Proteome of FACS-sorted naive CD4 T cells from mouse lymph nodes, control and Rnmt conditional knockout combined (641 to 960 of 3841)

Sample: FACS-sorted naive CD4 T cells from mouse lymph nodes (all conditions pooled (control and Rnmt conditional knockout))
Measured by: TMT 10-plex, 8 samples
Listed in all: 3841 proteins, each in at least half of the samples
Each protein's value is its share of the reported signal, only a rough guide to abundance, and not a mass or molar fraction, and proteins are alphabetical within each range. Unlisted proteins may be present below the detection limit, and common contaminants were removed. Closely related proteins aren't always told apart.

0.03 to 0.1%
Abce1; Actl6a; Actr1a; Adprs; Aifm1; Akap8; Ankrd44; Ap1g1; Ap2a2; Ap2m1; Apeh; Aprt; Arfgap2; Arhgap15; Arhgap30; Arl6ip5; Atm; Blvra; Bod1l; Bphl; Capn2; Capns1; Capza2; Cat; Cbl; Cbr1; Ccdc124; Ccdc9.
Cd3d; Cd3e; Cdipt; Cdv3; Chd2; Clic1; Cmtr1; Cnbp; Cnp; Copb1; Coro1c; Cpsf1; Cpsf2; Ctdp1; Cul4b; Cwc22; Cyth1; Dcaf1; Ddx1; Ddx10; Ddx21; Dlst; Dnajc9; Dnpep; Dock10; Dpysl2; Dync1i2; Ebna1bp2.
Eef1a1; Eef1d; Eif2s2; Eif3f; Eif3i; Eif3l; Eif5; Eml4; Ercc4; Etfdh; Evl; Exoc4; Exosc8; Fhl3; Fkbp15; Fyn; Gabpb1; Gigyf2; Glg1; Gmps; Grb2; Grk6; Gsdmd; Gtf2b; Gvin1; H2bc21; Hdhd5; Helz2.
Hexim1; Hpcal1/Hpca; Hsph1; Hyou1; Ifi203; Ikbkb; Irgm1; Isoc1; Itgb7; Lemd2; Lrrfip1; Lsm14a; Lsm8; Mcm2; Mical1; Msh2; Msh6; Mtap; Mtco2; Mtrex; Mycbp2; Myg1; Ncoa5; Ndufs2; Nemp1; Nif3l1; Noc2l; Nt5c.
Nup214; Ogt; Oxsr1; P4hb; Pcbp2; Pdcd11; Pdlim1; Pnp; Ppm1g; Ppp1r9b; Ppp2r2a; Ppp3cb; Ppp6r1; Ppwd1; Prmt1; Psma2; Psmb3; Psmc1; Psmc5; Ptbp1; Rab18; Rasa3; Rbm27; Rbm39; Ripor2; Rpl11; Rpl12; Rpl17.
Rpl18a; Rpl23; Rpl3; Rps11; Rps25; Rps26; Rpsa; Rrp12; Sae1; Sbf1; Sf1; Sf3a1; Sf3a2; Sfxn1; Sh3bp1; Snx2; Spr; Srsf4; Ssrp1; Stk24; Surf6; Tecpr1; Themis; Thoc5; Thop1; Thumpd1; Timm50; Tpi1.
Trap1; Tuba1c/Tuba1a/Tuba1b/…; Txnl1; Ube2m; Unc13d; Uqcrfs1; Usp7; Utp20; Vps35; Vps4b; Wasf2; Wdr26; Wdr37; Xpo1; Ywhae; Znf593; Zranb2.

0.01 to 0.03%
Abcb7; Acat1; Acot2/Acot1; Acot9/Acot10; Acss2; Adk; Adprh; Agap2; Agfg1; Akap13; Anxa2; Arhgdia; Asl; Atp13a1; Atp5f1c; Atrx; Cc2d1b; Ccdc22; Copg2; Cybc1; Ddost; Ddx24; Ddx42.
Dffb; Diaph1; Dnajc2; Efl1; Eif5b; Epb41l2; Epsti1; Fkbp1a; Flnb; Fmr1; Gar1; Gigyf1; Gimap5; Gmeb2; Gnas; Golga3; Gspt1; H2-Q7/H2-Q9; Hdlbp; Helb; Hnrnph2; Hsd17b10; Igf2r.
Ikzf1; Impdh2; Itpr2; Itsn2; Lars1; Lrba; Lrrc47; Luc7l2; Mov10; Mtdh; Nap1l4; Ncbp1; Ndufs3; Ndufv1; Nfs1; Ngly1; Npm3; Nub1; Nucb1; Pacsin1; Parp9; Pcif1; Pcna.
Pdlim5; Pgm1; Pik3cd; Pip4k2a; Pmpca; Pold1; Ppil4; Ppp1cb; Ppp1r18; Ppp6c; Prdx4; Prep; Psmb4; Psmc4; Psmd2; Psmd9; Ptges3; Ptk2b; Pus1; Rab14; Rab1b/Rab1a; Rab2b/Rab2a; Rad50.
Rangap1; Rexo4; Rpl22; Rpl30; Rps20; Rras2; Sec22b; Sec31a; Septin11; Sf3a3; Slk; Smndc1; Sms; Snrnp40; Snrpb/Snrpn; Snrpd3; Snx6; Srpk1; Stat3; Stk38; Stk4; Suclg2; Suox.
Svil; Syne1; Tfip11; Them6; Thoc2; Timm44; Tmed9; Tor1aip1; Trmt1; Trmt6; Trrap; U2af2; Ube2n; Ube4b; Unc45a; Utp6; Was; Wbp11; Wnk1; Zc3h18.